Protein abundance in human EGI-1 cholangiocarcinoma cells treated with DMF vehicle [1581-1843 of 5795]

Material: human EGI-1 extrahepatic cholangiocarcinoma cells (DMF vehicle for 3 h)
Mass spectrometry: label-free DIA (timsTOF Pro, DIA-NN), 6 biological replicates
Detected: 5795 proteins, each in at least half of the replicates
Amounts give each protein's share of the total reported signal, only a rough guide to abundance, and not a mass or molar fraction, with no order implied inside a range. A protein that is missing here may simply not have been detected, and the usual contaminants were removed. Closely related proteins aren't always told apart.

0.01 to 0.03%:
{"gene name": "ABCF3", "name": "ATP-binding cassette sub-family F member 3"}
{"gene name": "ADD1", "name": "Alpha-adducin"}
{"gene name": "ADI1", "name": "Acireductone dioxygenase"}
{"gene name": "AGTPBP1", "name": "Cytosolic carboxypeptidase 1"}
{"gene name": "AKR7A2", "name": "Aflatoxin B1 aldehyde reductase member 2"}
{"gene name": "ANKRD22", "name": "Ankyrin repeat domain-containing protein 22"}
{"gene name": "AP1G2", "name": "AP-1 complex subunit gamma-like 2"}
{"gene name": "AP3B1", "name": "AP-3 complex subunit beta-1"}
{"gene name": "AP3M1", "name": "AP-3 complex subunit mu-1"}
{"gene name": "APOL2", "name": "Apolipoprotein L2"}
{"gene name": "ARAP1", "name": "Arf-GAP with Rho-GAP domain, ANK repeat and PH domain-containing protein 1"}
{"gene name": "ARF5", "name": "ADP-ribosylation factor 5"}
{"gene name": "ARFIP1", "name": "Arfaptin-1"}
{"gene name": "ARL6IP5", "name": "PRA1 family protein 3"}
{"gene name": "ARPC1A", "name": "Actin-related protein 2/3 complex subunit 1A"}
{"gene name": "ASAH1", "name": "Acid ceramidase"}
{"gene name": "ASNS", "name": "Asparagine synthetase [glutamine-hydrolyzing]"}
{"gene name": "BAG3", "name": "BAG family molecular chaperone regulator 3"}
{"gene name": "BAZ1A", "name": "Bromodomain adjacent to zinc finger domain protein 1A"}
{"gene name": "BMS1", "name": "Ribosome biogenesis protein BMS1 homolog"}
{"gene name": "BPNT2", "name": "Golgi-resident adenosine 3',5'-bisphosphate 3'-phosphatase"}
{"gene name": "BROX", "name": "BRO1 domain-containing protein BROX"}
{"gene name": "C11orf68", "name": "UPF0696 protein C11orf68"}
{"gene name": "CANT1", "name": "Soluble calcium-activated nucleotidase 1"}
{"gene name": "CAPS", "name": "Calcyphosin"}
{"gene name": "CARHSP1", "name": "Calcium-regulated heat-stable protein 1"}
{"gene name": "CCAR1", "name": "Cell division cycle and apoptosis regulator protein 1"}
{"gene name": "CCDC6", "name": "Coiled-coil domain-containing protein 6"}
{"gene name": "CD276", "name": "CD276 antigen"}
{"gene name": "CD63", "name": "CD63 antigen"}
{"gene name": "CD99", "name": "CD99 antigen"}
{"gene name": "CDK6", "name": "Cyclin-dependent kinase 6"}
{"gene name": "CDK9", "name": "Cyclin-dependent kinase 9"}
{"gene name": "CELF1", "name": "CUGBP Elav-like family member 1"}
{"gene name": "CERS2", "name": "Ceramide synthase 2"}
{"gene name": "CHAF1B", "name": "Chromatin assembly factor 1 subunit B"}
{"gene name": "CHD4", "name": "Chromodomain-helicase-DNA-binding protein 4"}
{"gene name": "CIAPIN1", "name": "Anamorsin"}
{"gene name": "CIT", "name": "Citron Rho-interacting kinase"}
{"gene name": "CNOT1", "name": "CCR4-NOT transcription complex subunit 1"}
{"gene name": "COPS8", "name": "COP9 signalosome complex subunit 8"}
{"gene name": "COX6C", "name": "Cytochrome c oxidase subunit 6C"}
{"gene name": "CRYBG1", "name": "Beta/gamma crystallin domain-containing protein 1"}
{"gene name": "CSTB", "name": "Cystatin-B"}
{"gene name": "CUL5", "name": "Cullin-5"}
{"gene name": "DCXR", "name": "L-xylulose reductase"}
{"gene name": "DDX23", "name": "Probable ATP-dependent RNA helicase DDX23"}
{"gene name": "DDX27", "name": "Probable ATP-dependent RNA helicase DDX27"}
{"gene name": "DECR1", "name": "2,4-dienoyl-CoA reductase [(3E)-enoyl-CoA-producing], mitochondrial"}
{"gene name": "DERL1", "name": "Derlin-1"}
{"gene name": "DHCR24", "name": "Delta(24)-sterol reductase"}
{"gene name": "DHRS9", "name": "Dehydrogenase/reductase SDR family member 9"}
{"gene name": "DIABLO", "name": "Diablo IAP-binding mitochondrial protein"}
{"gene name": "DLG1", "name": "Disks large homolog 1"}
{"gene name": "DNAH9", "name": "Dynein axonemal heavy chain 9"}
{"gene name": "DNAJA4", "name": "DnaJ homolog subfamily A member 4"}
{"gene name": "DNAJC3", "name": "DnaJ homolog subfamily C member 3"}
{"gene name": "DNAJC8", "name": "DnaJ homolog subfamily C member 8"}
{"gene name": "DYNC1LI1", "name": "Cytoplasmic dynein 1 light intermediate chain 1"}
{"gene name": "EDF1", "name": "Endothelial differentiation-related factor 1"}
{"gene name": "EIF2AK2", "name": "Interferon-induced, double-stranded RNA-activated protein kinase"}
{"gene name": "EIF2B1", "name": "Translation initiation factor eIF2B subunit alpha"}
{"gene name": "ELAC2", "name": "Zinc phosphodiesterase ELAC protein 2"}
{"gene name": "EML2", "name": "Echinoderm microtubule-associated protein-like 2"}
{"gene name": "ENSA", "name": "Alpha-endosulfine"}
{"gene name": "ERGIC2", "name": "Endoplasmic reticulum-Golgi intermediate compartment protein 2"}
{"gene name": "EXOSC4", "name": "Exosome complex component RRP41"}
{"gene name": "EXOSC5", "name": "Exosome complex component RRP46"}
{"gene name": "EXOSC9", "name": "Exosome complex component RRP45"}
{"gene name": "FAM3C", "name": "Protein FAM3C"}
{"gene name": "FAM98A", "name": "Protein FAM98A"}
{"gene name": "FKBP8", "name": "Peptidyl-prolyl cis-trans isomerase FKBP8"}
{"gene name": "FRYL", "name": "Protein furry homolog-like"}
{"gene name": "GDI1", "name": "Rab GDP dissociation inhibitor alpha"}
{"gene name": "GEMIN5", "name": "Gem-associated protein 5"}
{"gene name": "GIPC1", "name": "PDZ domain-containing protein GIPC1"}
{"gene name": "GMDS", "name": "GDP-mannose 4,6 dehydratase"}
{"gene name": "GRB2", "name": "Growth factor receptor-bound protein 2"}
{"gene name": "HADH", "name": "Hydroxyacyl-coenzyme A dehydrogenase, mitochondrial"}
{"gene name": "HDGFL2", "name": "Hepatoma-derived growth factor-related protein 2"}
{"gene name": "HEXIM1", "name": "Protein HEXIM1"}
{"gene name": "HK2", "name": "Hexokinase-2"}
{"gene name": "IER3IP1", "name": "Immediate early response 3-interacting protein 1"}
{"gene name": "IK", "name": "Protein Red"}
{"gene name": "INPP1", "name": "Inositol polyphosphate 1-phosphatase"}
{"gene name": "INPP5B", "name": "Type II inositol 1,4,5-trisphosphate 5-phosphatase"}
{"gene name": "IRF3", "name": "Interferon regulatory factor 3"}
{"gene name": "ITGAV", "name": "Integrin alpha-V"}
{"gene name": "ITPK1", "name": "Inositol-tetrakisphosphate 1-kinase"}
{"gene name": "KDM1A", "name": "Lysine-specific histone demethylase 1A"}
{"gene name": "KIF11", "name": "Kinesin-like protein KIF11"}
{"gene name": "KIF2C", "name": "Kinesin-like protein KIF2C"}
{"gene name": "LAMC2", "name": "Laminin subunit gamma-2"}
{"gene name": "LPCAT1", "name": "Lysophosphatidylcholine acyltransferase 1"}
{"gene name": "LSM12", "name": "Protein LSM12"}
{"gene name": "LSR", "name": "Lipolysis-stimulated lipoprotein receptor"}
{"gene name": "LUC7L", "name": "Putative RNA-binding protein Luc7-like 1"}
{"gene name": "LYAR", "name": "Cell growth-regulating nucleolar protein"}
{"gene name": "MAOA", "name": "Amine oxidase [flavin-containing] A"}
{"gene name": "MAPK13", "name": "Mitogen-activated protein kinase 13"}
{"gene name": "MCTS1", "name": "Malignant T-cell-amplified sequence 1"}
{"gene name": "MCU", "name": "Calcium uniporter protein, mitochondrial"}
{"gene name": "MEA1", "name": "Male-enhanced antigen 1"}
{"gene name": "MESD", "name": "LRP chaperone MESD"}
{"gene name": "MGST1", "name": "Microsomal glutathione S-transferase 1"}
{"gene name": "MOB1B/MOB1A", "name": "MOB kinase activator 1B"}
{"gene name": "MPST", "name": "3-mercaptopyruvate sulfurtransferase"}
{"gene name": "MRPL1", "name": "Large ribosomal subunit protein uL1m"}
{"gene name": "MRPL4", "name": "Large ribosomal subunit protein uL4m"}
{"gene name": "MRPS18A", "name": "Large ribosomal subunit protein mL66"}
{"gene name": "MRPS27", "name": "Small ribosomal subunit protein mS27"}
{"gene name": "MRRF", "name": "Ribosome-recycling factor, mitochondrial"}
{"gene name": "MSH6", "name": "DNA mismatch repair protein Msh6"}
{"gene name": "MSN", "name": "Moesin"}
{"gene name": "MST1R", "name": "Macrophage-stimulating protein receptor"}
{"gene name": "MTR", "name": "Methionine synthase"}
{"gene name": "MVD", "name": "Diphosphomevalonate decarboxylase"}
{"gene name": "MYH1", "name": "Myosin-1"}
{"gene name": "MYO1E", "name": "Unconventional myosin-Ie"}
{"gene name": "NAGK", "name": "N-acetyl-D-glucosamine kinase"}
{"gene name": "NDUFB10", "name": "NADH dehydrogenase [ubiquinone] 1 beta subcomplex subunit 10"}
{"gene name": "NDUFS7", "name": "NADH dehydrogenase [ubiquinone] iron-sulfur protein 7, mitochondrial"}
{"gene name": "NEDD4L", "name": "E3 ubiquitin-protein ligase NEDD4-like"}
{"gene name": "NLN", "name": "Neurolysin, mitochondrial"}
{"gene name": "NOC2L", "name": "Nucleolar complex protein 2 homolog"}
{"gene name": "NOL10", "name": "Nucleolar protein 10"}
{"gene name": "NPLOC4", "name": "Nuclear protein localization protein 4 homolog"}
{"gene name": "NSA2", "name": "Ribosome biogenesis protein NSA2 homolog"}
{"gene name": "NSFL1C", "name": "NSFL1 cofactor p47"}
{"gene name": "NUCKS1", "name": "Nuclear ubiquitous casein and cyclin-dependent kinase substrate 1"}
{"gene name": "NUDCD2", "name": "NudC domain-containing protein 2"}
{"gene name": "NUFIP2", "name": "FMR1-interacting protein NUFIP2"}
{"gene name": "NUP160", "name": "Nuclear pore complex protein Nup160"}
{"gene name": "NUP214", "name": "Nuclear pore complex protein Nup214"}
{"gene name": "NUP37", "name": "Nucleoporin Nup37"}
{"gene name": "NUP43", "name": "Nucleoporin Nup43"}
{"gene name": "NUP54", "name": "Nucleoporin p54"}
{"gene name": "NXF1", "name": "Nuclear RNA export factor 1"}
{"gene name": "OPA1", "name": "Dynamin-like GTPase OPA1, mitochondrial"}
{"gene name": "PAIP1", "name": "Polyadenylate-binding protein-interacting protein 1"}
{"gene name": "PCBD1", "name": "Pterin-4-alpha-carbinolamine dehydratase"}
{"gene name": "PCYOX1", "name": "Prenylcysteine oxidase 1"}
{"gene name": "PDAP1", "name": "28 kDa heat- and acid-stable phosphoprotein"}
{"gene name": "PDHA1", "name": "Pyruvate dehydrogenase E1 component subunit alpha, somatic form, mitochondrial"}
{"gene name": "PDLIM5", "name": "PDZ and LIM domain protein 5"}
{"gene name": "PDS5A", "name": "Sister chromatid cohesion protein PDS5 homolog A"}
{"gene name": "PEF1", "name": "Peflin"}
{"gene name": "PEG10", "name": "Retrotransposon-derived protein PEG10"}
{"gene name": "PFDN4", "name": "Prefoldin subunit 4"}
{"gene name": "PGK2", "name": "Phosphoglycerate kinase 2"}
{"gene name": "PKN1", "name": "Serine/threonine-protein kinase N1"}
{"gene name": "PKN2", "name": "Serine/threonine-protein kinase N2"}
{"gene name": "PLP2", "name": "Proteolipid protein 2"}
{"gene name": "PNPO", "name": "Pyridoxine-5'-phosphate oxidase"}
{"gene name": "POFUT1", "name": "GDP-fucose protein O-fucosyltransferase 1"}
{"gene name": "POLDIP2", "name": "Polymerase delta-interacting protein 2"}
{"gene name": "PPFIA1", "name": "Liprin-alpha-1"}
{"gene name": "PPIF", "name": "Peptidyl-prolyl cis-trans isomerase F, mitochondrial"}
{"gene name": "PPL", "name": "Periplakin"}
{"gene name": "PPP1R12A", "name": "Protein phosphatase 1 regulatory subunit 12A"}
{"gene name": "PPP2R2A", "name": "Serine/threonine-protein phosphatase 2A 55 kDa regulatory subunit B alpha isoform"}
{"gene name": "PPP6R3", "name": "Serine/threonine-protein phosphatase 6 regulatory subunit 3"}
{"gene name": "PRKAA1", "name": "5'-AMP-activated protein kinase catalytic subunit alpha-1"}
{"gene name": "PTCD3", "name": "Small ribosomal subunit protein mS39"}
{"gene name": "PTPN2", "name": "Tyrosine-protein phosphatase non-receptor type 2"}
{"gene name": "PUM3", "name": "Pumilio homolog 3"}
{"gene name": "PYM1", "name": "Partner of Y14 and mago"}
{"gene name": "QTRT1", "name": "Queuine tRNA-ribosyltransferase catalytic subunit 1"}
{"gene name": "RAB27A", "name": "Ras-related protein Rab-27A"}
{"gene name": "RAD23A", "name": "UV excision repair protein RAD23 homolog A"}
{"gene name": "RANBP3", "name": "Ran-binding protein 3"}
{"gene name": "RBM25", "name": "RNA-binding protein 25"}
{"gene name": "RCL1", "name": "RNA 3'-terminal phosphate cyclase-like protein"}
{"gene name": "RETREG3", "name": "Reticulophagy regulator 3"}
{"gene name": "REXO2", "name": "Oligoribonuclease, mitochondrial"}
{"gene name": "RHEB", "name": "GTP-binding protein Rheb"}
{"gene name": "RIC8A", "name": "Chaperone Ric-8A"}
{"gene name": "RMDN3", "name": "Regulator of microtubule dynamics protein 3"}
{"gene name": "RNMT", "name": "mRNA cap guanine-N(7) methyltransferase"}
{"gene name": "RPIA", "name": "Ribose-5-phosphate isomerase"}
{"gene name": "RRP12", "name": "RRP12-like protein"}
{"gene name": "RTF2", "name": "Replication termination factor 2"}
{"gene name": "S100A13", "name": "Protein S100-A13"}
{"gene name": "SEPTIN8", "name": "Septin-8"}
{"gene name": "SKIC8", "name": "Superkiller complex protein 8"}
{"gene name": "SLC25A10", "name": "Mitochondrial dicarboxylate carrier"}
{"gene name": "SLC25A22", "name": "Mitochondrial glutamate carrier 1"}
{"gene name": "SNAP23", "name": "Synaptosomal-associated protein 23"}
{"gene name": "SNX1", "name": "Sorting nexin-1"}
{"gene name": "SPINT2", "name": "Kunitz-type protease inhibitor 2"}
{"gene name": "SRP54", "name": "Signal recognition particle subunit SRP54"}
{"gene name": "SRPRA", "name": "Signal recognition particle receptor subunit alpha"}
{"gene name": "SRSF10", "name": "Serine/arginine-rich splicing factor 10"}
{"gene name": "SSBP1", "name": "Single-stranded DNA-binding protein, mitochondrial"}
{"gene name": "STRBP", "name": "Spermatid perinuclear RNA-binding protein"}
{"gene name": "SUMO1", "name": "Small ubiquitin-related modifier 1"}
{"gene name": "TBL3", "name": "Transducin beta-like protein 3"}
{"gene name": "TELO2", "name": "Telomere length regulation protein TEL2 homolog"}
{"gene name": "TIAL1", "name": "Nucleolysin TIAR"}
{"gene name": "TM9SF3", "name": "Transmembrane 9 superfamily member 3"}
{"gene name": "TMED2", "name": "Transmembrane emp24 domain-containing protein 2"}
{"gene name": "TMED4", "name": "Transmembrane emp24 domain-containing protein 4"}
{"gene name": "TMEM126A", "name": "Transmembrane protein 126A"}
{"gene name": "TMEM43", "name": "Transmembrane protein 43"}
{"gene name": "TNFAIP2", "name": "Tumor necrosis factor alpha-induced protein 2"}
{"gene name": "TNPO3", "name": "Transportin-3"}
{"gene name": "TOX4", "name": "TOX high mobility group box family member 4"}
{"gene name": "TPP2", "name": "Tripeptidyl-peptidase 2"}
{"gene name": "TPX2", "name": "Targeting protein for Xklp2"}
{"gene name": "TRIM26", "name": "Tripartite motif-containing protein 26"}
{"gene name": "TRMT6", "name": "tRNA (adenine(58)-N(1))-methyltransferase non-catalytic subunit TRM6"}
{"gene name": "TSG101", "name": "Tumor susceptibility gene 101 protein"}
{"gene name": "TSN", "name": "Translin"}
{"gene name": "UBE2C", "name": "Ubiquitin-conjugating enzyme E2 C"}
{"gene name": "UBE2H", "name": "Ubiquitin-conjugating enzyme E2 H"}
{"gene name": "UBE2S", "name": "Ubiquitin-conjugating enzyme E2 S"}
{"gene name": "UQCRC2", "name": "Cytochrome b-c1 complex subunit 2, mitochondrial"}
{"gene name": "UQCRQ", "name": "Cytochrome b-c1 complex subunit 8"}
{"gene name": "USP7", "name": "Ubiquitin carboxyl-terminal hydrolase 7"}
{"gene name": "VAMP3", "name": "Vesicle-associated membrane protein 3"}
{"gene name": "VPS37B", "name": "Vacuolar protein sorting-associated protein 37B"}
{"gene name": "VPS4A", "name": "Vacuolar protein sorting-associated protein 4A"}
{"gene name": "VTA1", "name": "Vacuolar protein sorting-associated protein VTA1 homolog"}
{"gene name": "WDR36", "name": "WD repeat-containing protein 36"}
{"gene name": "WDR5", "name": "WD repeat-containing protein 5"}
{"gene name": "WRNIP1", "name": "ATPase WRNIP1"}
{"gene name": "YY1", "name": "Transcriptional repressor protein YY1"}
{"gene name": "ZFR", "name": "Zinc finger RNA-binding protein"}
{"gene name": "ZNF326", "name": "DBIRD complex subunit ZNF326"}
{"gene name": "ZNF622", "name": "Cytoplasmic 60S subunit biogenesis factor ZNF622"}

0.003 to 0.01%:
{"symbol": "ABR", "protein name": "Active breakpoint cluster region-related protein"}
{"symbol": "AGTRAP", "protein name": "Type-1 angiotensin II receptor-associated protein"}
{"symbol": "AP1G1", "protein name": "AP-1 complex subunit gamma-1"}
{"symbol": "ATP6V1B2", "protein name": "V-type proton ATPase subunit B, brain isoform"}
{"symbol": "AUP1", "protein name": "Lipid droplet-regulating VLDL assembly factor AUP1"}
{"symbol": "CCDC86", "protein name": "Coiled-coil domain-containing protein 86"}
{"symbol": "CHMP3", "protein name": "Charged multivesicular body protein 3"}
{"symbol": "CLPB", "protein name": "Mitochondrial disaggregase"}
{"symbol": "DIS3L2", "protein name": "DIS3-like exonuclease 2"}
{"symbol": "DRG1", "protein name": "Developmentally-regulated GTP-binding protein 1"}
{"symbol": "ERLIN1", "protein name": "Erlin-1"}
{"symbol": "EXOSC2", "protein name": "Exosome complex component RRP4"}
{"symbol": "FAM83D", "protein name": "Protein FAM83D"}
{"symbol": "FBP1", "protein name": "Fructose-1,6-bisphosphatase 1"}
{"symbol": "HEATR1", "protein name": "HEAT repeat-containing protein 1"}
{"symbol": "IGBP1", "protein name": "Immunoglobulin-binding protein 1"}
{"symbol": "NAPG", "protein name": "Gamma-soluble NSF attachment protein"}
{"symbol": "NIP7", "protein name": "60S ribosome subunit biogenesis protein NIP7 homolog"}
{"symbol": "NT5DC1", "protein name": "5'-nucleotidase domain-containing protein 1"}
{"symbol": "NUP188", "protein name": "Nucleoporin NUP188"}
{"symbol": "OSBPL3", "protein name": "Oxysterol-binding protein-related protein 3"}
{"symbol": "PAF1", "protein name": "RNA polymerase II-associated factor 1 homolog"}
{"symbol": "PI4K2B", "protein name": "Phosphatidylinositol 4-kinase type 2-beta"}
{"symbol": "PLOD3", "protein name": "Multifunctional procollagen lysine hydroxylase and glycosyltransferase LH3"}
{"symbol": "PPP2R5D", "protein name": "Serine/threonine-protein phosphatase 2A 56 kDa regulatory subunit delta isoform"}
{"symbol": "PRP4K", "protein name": "Serine/threonine-protein kinase PRP4 homolog"}
{"symbol": "PTGES2", "protein name": "Prostaglandin E synthase 2"}
{"symbol": "RFC2", "protein name": "Replication factor C subunit 2"}
{"symbol": "SH3GLB2", "protein name": "Endophilin-B2"}
{"symbol": "SH3KBP1", "protein name": "SH3 domain-containing kinase-binding protein 1"}
{"symbol": "STAMBP", "protein name": "STAM-binding protein"}
{"symbol": "TRMT2A", "protein name": "tRNA (uracil-5-)-methyltransferase homolog A"}
{"symbol": "UROD", "protein name": "Uroporphyrinogen decarboxylase"}